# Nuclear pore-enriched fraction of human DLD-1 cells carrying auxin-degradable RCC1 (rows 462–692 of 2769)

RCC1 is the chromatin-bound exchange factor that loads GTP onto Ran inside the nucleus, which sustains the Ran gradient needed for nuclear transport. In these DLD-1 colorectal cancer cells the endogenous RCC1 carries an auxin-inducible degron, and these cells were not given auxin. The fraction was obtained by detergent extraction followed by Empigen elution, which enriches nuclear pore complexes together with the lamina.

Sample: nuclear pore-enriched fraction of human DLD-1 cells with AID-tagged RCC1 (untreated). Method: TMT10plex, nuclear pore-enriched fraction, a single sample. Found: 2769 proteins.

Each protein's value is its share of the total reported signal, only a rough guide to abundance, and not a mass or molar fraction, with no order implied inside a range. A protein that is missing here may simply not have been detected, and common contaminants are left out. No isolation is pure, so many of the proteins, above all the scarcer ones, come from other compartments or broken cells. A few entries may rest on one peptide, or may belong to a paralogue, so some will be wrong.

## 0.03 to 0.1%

| Gene | Accession | Protein name |
| --- | --- | --- |
| ABLIM1 | O14639 | Actin-binding LIM protein 1 |
| AHCTF1 | Q8WYP5 | Protein ELYS |
| AIMP1 | Q12904 | Aminoacyl tRNA synthase complex-interacting multifunctional protein 1 |
| ARGLU1 | Q9NWB6 | Arginine and glutamate-rich protein 1 |
| ARHGAP32 | A7KAX9 | Rho GTPase-activating protein 32 |
| ARPC5 | O15511 | Actin-related protein 2/3 complex subunit 5 |
| ASH2L | Q9UBL3 | Set1/Ash2 histone methyltransferase complex subunit ASH2 |
| ASPH | Q12797 | Aspartyl/asparaginyl beta-hydroxylase |
| ATXN2L | Q8WWM7 | Ataxin-2-like protein |
| BRD8 | Q9H0E9 | Bromodomain-containing protein 8 |
| CARMIL1 | Q5VZK9 | F-actin-uncapping protein LRRC16A |
| CBX3 | Q13185 | Chromobox protein homolog 3 |
| CD59 | P13987 | CD59 glycoprotein |
| CDC40 | O60508 | Pre-mRNA-processing factor 17 |
| CHD1 | O14646 | Chromodomain-helicase-DNA-binding protein 1 |
| CHD3 | Q12873 | Chromodomain-helicase-DNA-binding protein 3 |
| CLTA | P09496 | Clathrin light chain A |
| CMTR1 | Q8N1G2 | Cap-specific mRNA (nucleoside-2'-O-)-methyltransferase 1 |
| CPSF2 | Q9P2I0 | Cleavage and polyadenylation specificity factor subunit 2 |
| CPSF6 | Q16630 | Cleavage and polyadenylation specificity factor subunit 6 |
| CROCC | Q5TZA2 | Rootletin |
| DCTN1 | Q14203 | Dynactin subunit 1 |
| DDX24 | Q9GZR7 | ATP-dependent RNA helicase DDX24 |
| DDX6 | P26196 | Probable ATP-dependent RNA helicase DDX6 |
| DIP2B | Q9P265 | Disco-interacting protein 2 homolog B |
| DMAP1 | Q9NPF5 | DNA methyltransferase 1-associated protein 1 |
| DNTTIP2 | Q5QJE6 | Deoxynucleotidyltransferase terminal-interacting protein 2 |
| DOCK7 | Q96N67 | Dedicator of cytokinesis protein 7 |
| DPF2 | Q92785 | Zinc finger protein ubi-d4 |
| DPYSL2 | Q16555 | Dihydropyrimidinase-related protein 2 |
| DST | Q03001 | Dystonin |
| EIF2S1 | P05198 | Eukaryotic translation initiation factor 2 subunit 1 |
| EIF3A | Q14152 | Eukaryotic translation initiation factor 3 subunit A |
| ELOA | Q14241 | Elongin-A |
| EPB41L1 | Q9H4G0 | Band 4.1-like protein 1 |
| FIP1L1 | Q6UN15 | Pre-mRNA 3'-end-processing factor FIP1 |
| FLII | Q13045 | Protein flightless-1 homolog |
| GATAD2B | Q8WXI9 | Transcriptional repressor p66-beta |
| GTF3C5 | Q9Y5Q8 | General transcription factor 3C polypeptide 5 |
| HDAC2 | Q92769 | Histone deacetylase 2 |
| HIP1R | O75146 | Huntingtin-interacting protein 1-related protein |
| HMGA1 | P17096 | High mobility group protein HMG-I/HMG-Y |
| HP1BP3 | Q5SSJ5 | Heterochromatin protein 1-binding protein 3 |
| HSP90AB1 | P08238 | Heat shock protein HSP 90-beta |
| ITGA6 | P23229 | Integrin alpha-6 |
| ITGB4 | P16144 | Integrin beta-4 |
| ITPRID2 | P28290 | Protein ITPRID2 |
| KARS1 | Q15046 | Lysine--tRNA ligase |
| KDM1B | Q8NB78 | Lysine-specific histone demethylase 2 |
| KDM2A | Q9Y2K7 | Lysine-specific demethylase 2A |
| KDM5A | P29375 | Lysine-specific demethylase 5A |
| KIF20B | Q96Q89 | Kinesin-like protein KIF20B |
| KIF5B | P33176 | Kinesin-1 heavy chain |
| KIFC1 | Q9BW19 | Kinesin-like protein KIFC1 |
| LUC7L3 | O95232 | Luc7-like protein 3 |
| MAGI1 | Q96QZ7 | Membrane-associated guanylate kinase, WW and PDZ domain-containing protein 1 |
| MAP2 | P11137 | Microtubule-associated protein 2 |
| MAP7 | Q14244 | Ensconsin |
| MCM3AP | O60318 | Germinal-center associated nuclear protein |
| MED13 | Q9UHV7 | Mediator of RNA polymerase II transcription subunit 13 |
| MED17 | Q9NVC6 | Mediator of RNA polymerase II transcription subunit 17 |
| METAP1 | P53582 | Methionine aminopeptidase 1 |
| MFAP1 | P55081 | Microfibrillar-associated protein 1 |
| MORC2 | Q9Y6X9 | ATPase MORC2 |
| MPHOSPH8 | Q99549 | M-phase phosphoprotein 8 |
| MPP7 | Q5T2T1 | MAGUK p55 subfamily member 7 |
| MTA1 | Q13330 | Metastasis-associated protein MTA1 |
| MYBBP1A | Q9BQG0 | Myb-binding protein 1A |
| MYO6 | Q9UM54 | Unconventional myosin-VI |
| MYOF | Q9NZM1 | Myoferlin |
| NBN | O60934 | Nibrin |
| NCKAP1 | Q9Y2A7 | Nck-associated protein 1 |
| NIP7 | Q9Y221 | 60S ribosome subunit biogenesis protein NIP7 homolog |
| NKRF | O15226 | NF-kappa-B-repressing factor |
| NOL6 | Q9H6R4 | Nucleolar protein 6 |
| NOS1AP | O75052 | Carboxyl-terminal PDZ ligand of neuronal nitric oxide synthase protein |
| NSD3 | Q9BZ95 | Histone-lysine N-methyltransferase NSD3 |
| NUP35 | Q8NFH5 | Nucleoporin NUP35 |
| PAFAH1B1 | P43034 | Platelet-activating factor acetylhydrolase IB subunit beta |
| PARD3 | Q8TEW0 | Partitioning defective 3 homolog |
| PCBP1 | Q15365 | Poly(rC)-binding protein 1 |
| PDLIM5 | Q96HC4 | PDZ and LIM domain protein 5 |
| PDLIM7 | Q9NR12 | PDZ and LIM domain protein 7 |
| PLEKHA6 | Q9Y2H5 | Pleckstrin homology domain-containing family A member 6 |
| PLS1 | Q14651 | Plastin-1 |
| PPFIA1 | Q13136 | Liprin-alpha-1 |
| PRDX2 | P32119 | Peroxiredoxin-2 |
| PRKAR2A | P13861 | cAMP-dependent protein kinase type II-alpha regulatory subunit |
| PRSS23 | O95084 | Serine protease 23 |
| RAD23B | P54727 | UV excision repair protein RAD23 homolog B |
| RAN | P62826 | GTP-binding nuclear protein Ran |
| RBBP4 | Q09028 | Histone-binding protein RBBP4 |
| RBBP5 | Q15291 | Retinoblastoma-binding protein 5 |
| RBBP7 | Q16576 | Histone-binding protein RBBP7 |
| RBM27 | Q9P2N5 | RNA-binding protein 27 |
| RPA1 | P27694 | Replication protein A 70 kDa DNA-binding subunit |
| RPSA | P08865 | Small ribosomal subunit protein uS2 |
| RRP15 | Q9Y3B9 | RRP15-like protein |
| RRP1B | Q14684 | Ribosomal RNA processing protein 1 homolog B |
| RSF1 | Q96T23 | Remodeling and spacing factor 1 |
| RSL1D1 | O76021 | Ribosomal L1 domain-containing protein 1 |
| RUNX2 | Q13950 | Runt-related transcription factor 2 |
| SARG | Q9BW04 | Specifically androgen-regulated gene protein |
| SCAF11 | Q99590 | Protein SCAF11 |
| SCEL | O95171 | Sciellin |
| SEC13 | P55735 | Protein SEC13 homolog |
| SEPTIN10 | Q9P0V9 | Septin-10 |
| SEPTIN8 | Q92599 | Septin-8 |
| SF1 | Q15637 | Splicing factor 1 |
| SH3BP4 | Q9P0V3 | SH3 domain-binding protein 4 |
| SMC2 | O95347 | Structural maintenance of chromosomes protein 2 |
| SMC4 | Q9NTJ3 | Structural maintenance of chromosomes protein 4 |
| SNRPA | P09012 | U1 small nuclear ribonucleoprotein A |
| SNRPC | P09234 | U1 small nuclear ribonucleoprotein C |
| SNRPD3 | P62318 | Small nuclear ribonucleoprotein Sm D3 |
| SORBS1 | Q9BX66 | Sorbin and SH3 domain-containing protein 1 |
| SPECC1 | Q5M775 | Cytospin-B |
| SPTBN2 | O15020 | Spectrin beta chain, non-erythrocytic 2 |
| SRSF1 | Q07955 | Serine/arginine-rich splicing factor 1 |
| SSBP1 | Q04837 | Single-stranded DNA-binding protein, mitochondrial |
| SUN1 | O94901 | SUN domain-containing protein 1 |
| SUZ12 | Q15022 | Polycomb protein SUZ12 |
| TAF1 | P21675 | Transcription initiation factor TFIID subunit 1 |
| TAF5 | Q15542 | Transcription initiation factor TFIID subunit 5 |
| TAF6 | P49848 | Transcription initiation factor TFIID subunit 6 |
| TASOR2 | Q5VWN6 | Protein TASOR 2 |
| THOC6 | Q86W42 | THO complex subunit 6 |
| TMEM209 | Q96SK2 | Transmembrane protein 209 |
| TMOD3 | Q9NYL9 | Tropomodulin-3 |
| TOE1 | Q96GM8 | Target of EGR1 protein 1 |
| U2SURP | O15042 | U2 snRNP-associated SURP motif-containing protein |
| UTP18 | Q9Y5J1 | U3 small nucleolar RNA-associated protein 18 homolog |
| UTP25 | Q68CQ4 | U3 small nucleolar RNA-associated protein 25 homolog |
| WBP11 | Q9Y2W2 | WW domain-binding protein 11 |
| ZC3H15 | Q8WU90 | Zinc finger CCCH domain-containing protein 15 |
| ZMYM4 | Q5VZL5 | Zinc finger MYM-type protein 4 |
| ZNF207 | O43670 | BUB3-interacting and GLEBS motif-containing protein ZNF207 |

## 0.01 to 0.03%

| Gene | Accession | Name |
| --- | --- | --- |
| AAAS | Q9NRG9 | Aladin |
| ABI1 | Q8IZP0 | Abl interactor 1 |
| AFF4 | Q9UHB7 | AF4/FMR2 family member 4 |
| AGR2 | O95994 | Anterior gradient protein 2 homolog |
| AIFM1 | O95831 | Apoptosis-inducing factor 1, mitochondrial |
| ANAPC1 | Q9H1A4 | Anaphase-promoting complex subunit 1 |
| ATP6V1A | P38606 | V-type proton ATPase catalytic subunit A |
| ATXN2 | Q99700 | Ataxin-2 |
| CAPZA2 | P47755 | F-actin-capping protein subunit alpha-2 |
| CBX8 | Q9HC52 | Chromobox protein homolog 8 |
| CCN1 | O00622 | CCN family member 1 |
| CCT4 | P50991 | T-complex protein 1 subunit delta |
| CDC27 | P30260 | Cell division cycle protein 27 homolog |
| CHERP | Q8IWX8 | Calcium homeostasis endoplasmic reticulum protein |
| CIRBP | Q14011 | Cold-inducible RNA-binding protein |
| CRAT | P43155 | Carnitine O-acetyltransferase |
| DDX47 | Q9H0S4 | Probable ATP-dependent RNA helicase DDX47 |
| DENR | O43583 | Density-regulated protein |
| DLG5 | Q8TDM6 | Disks large homolog 5 |
| DNAJA3 | Q96EY1 | DnaJ homolog subfamily A member 3, mitochondrial |
| DRG1 | Q9Y295 | Developmentally-regulated GTP-binding protein 1 |
| EDF1 | O60869 | Endothelial differentiation-related factor 1 |
| EEF1A2 | Q05639 | Elongation factor 1-alpha 2 |
| EEF1G | P26641 | Elongation factor 1-gamma |
| EIF4A3 | P38919 | Eukaryotic initiation factor 4A-III |
| EIF5A | P63241 | Eukaryotic translation initiation factor 5A-1 |
| EMG1 | Q92979 | Ribosomal RNA small subunit methyltransferase NEP1 |
| ENAH | Q8N8S7 | Protein enabled homolog |
| FXR1 | P51114 | RNA-binding protein FXR1 |
| HDLBP | Q00341 | Vigilin |
| HELLS | Q9NRZ9 | Lymphoid-specific helicase |
| HSP90AA1 | P07900 | Heat shock protein HSP 90-alpha |
| HSPA14 | Q0VDF9 | Heat shock 70 kDa protein 14 |
| ILKAP | Q9H0C8 | Integrin-linked kinase-associated serine/threonine phosphatase 2C |
| IMPDH2 | P12268 | Inosine-5'-monophosphate dehydrogenase 2 |
| ITPR3 | Q14573 | Inositol 1,4,5-trisphosphate-gated calcium channel ITPR3 |
| KRI1 | Q8N9T8 | Protein KRI1 homolog |
| MAD1L1 | Q9Y6D9 | Mitotic spindle assembly checkpoint protein MAD1 |
| MARS1 | P56192 | Methionine--tRNA ligase, cytoplasmic |
| MED16 | Q9Y2X0 | Mediator of RNA polymerase II transcription subunit 16 |
| MIOS | Q9NXC5 | GATOR2 complex protein MIOS |
| MLLT3 | P42568 | Protein AF-9 |
| MSH3 | P20585 | DNA mismatch repair protein Msh3 |
| MTDH | Q86UE4 | Protein LYRIC |
| MYL12B | O14950 | Myosin regulatory light chain 12B |
| MYO5B | Q9ULV0 | Unconventional myosin-Vb |
| NDC1 | Q9BTX1 | Nucleoporin NDC1 |
| NFRKB | Q6P4R8 | Nuclear factor related to kappa-B-binding protein |
| NHERF2 | Q15599 | Na(+)/H(+) exchange regulatory cofactor NHE-RF2 |
| NUP43 | Q8NFH3 | Nucleoporin Nup43 |
| ORC2 | Q13416 | Origin recognition complex subunit 2 |
| PABPC1 | P11940 | Polyadenylate-binding protein 1 |
| PKP4 | Q99569 | Plakophilin-4 |
| PNPT1 | Q8TCS8 | Polyribonucleotide nucleotidyltransferase 1, mitochondrial |
| POLDIP3 | Q9BY77 | Polymerase delta-interacting protein 3 |
| POLR1G | O15446 | DNA-directed RNA polymerase I subunit RPA34 |
| POLR2A | ENSG00000181222 | DNA-directed RNA polymerase II subunit RPB1 |
| POP1 | Q99575 | Ribonucleases P/MRP protein subunit POP1 |
| PRPF3 | O43395 | U4/U6 small nuclear ribonucleoprotein Prp3 |
| PRRC2C | Q9Y520 | Protein PRRC2C |
| PTPRK | Q15262 | Receptor-type tyrosine-protein phosphatase kappa |
| PYCR1 | P32322 | Pyrroline-5-carboxylate reductase 1, mitochondrial |
| RACGAP1 | Q9H0H5 | Rac GTPase-activating protein 1 |
| RBM33 | Q96EV2 | RNA-binding protein 33 |
| RBPJ | Q06330 | Recombining binding protein suppressor of hairless |
| RCL1 | Q9Y2P8 | RNA 3'-terminal phosphate cyclase-like protein |
| RFC2 | P35250 | Replication factor C subunit 2 |
| RGPD5 | Q99666 | RANBP2-like and GRIP domain-containing protein 5/6 |
| RPL10A | P62906 | Large ribosomal subunit protein uL1 |
| RPL5 | P46777 | Large ribosomal subunit protein uL18 |
| RPL8 | P62917 | Large ribosomal subunit protein uL2 |
| RPS3 | P23396 | Small ribosomal subunit protein uS3 |
| RPS9 | P46781 | Small ribosomal subunit protein uS4 |
| SCRIB | Q14160 | Protein scribble homolog |
| SETD1A | O15047 | Histone-lysine N-methyltransferase SETD1A |
| SIPA1L3 | O60292 | Signal-induced proliferation-associated 1-like protein 3 |
| SREK1 | Q8WXA9 | Splicing regulatory glutamine/lysine-rich protein 1 |
| SRRT | Q9BXP5 | Serrate RNA effector molecule homolog |
| STAG1 | Q8WVM7 | Cohesin subunit SA-1 |
| TACSTD2 | P09758 | Tumor-associated calcium signal transducer 2 |
| TAF4 | O00268 | Transcription initiation factor TFIID subunit 4 |
| TUBB4B | P68371 | Tubulin beta-4B chain |
| TXNIP | Q9H3M7 | Thioredoxin-interacting protein |
| U2AF2 | P26368 | Splicing factor U2AF 65 kDa subunit |
| UTP20 | O75691 | Small subunit processome component 20 homolog |
| VCP | P55072 | Transitional endoplasmic reticulum ATPase |
| XPC | Q01831 | DNA repair protein complementing XP-C cells |
| YTHDC2 | Q9H6S0 | 3'-5' RNA helicase YTHDC2 |
| ZC3H13 | Q5T200 | Zinc finger CCCH domain-containing protein 13 |
| ZC3HAV1 | Q7Z2W4 | Zinc finger CCCH-type antiviral protein 1 |
| ZC3HC1 | Q86WB0 | Zinc finger C3HC-type protein 1 |
| ZMYM3 | Q14202 | Zinc finger MYM-type protein 3 |
| ZNF592 | Q92610 | Zinc finger protein 592 |
| ZNF687 | Q8N1G0 | Zinc finger protein 687 |